Felis catus FAF2, UBX domain-containing protein

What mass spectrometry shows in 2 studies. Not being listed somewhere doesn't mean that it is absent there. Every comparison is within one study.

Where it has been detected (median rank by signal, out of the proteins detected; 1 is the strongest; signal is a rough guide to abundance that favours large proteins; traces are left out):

renal medulla; rank 1400 of 2400 (1 study)
oocytes; rank 1800 of 3200 (1 study)
renal cortex; rank 1700 of 2600 (1 study)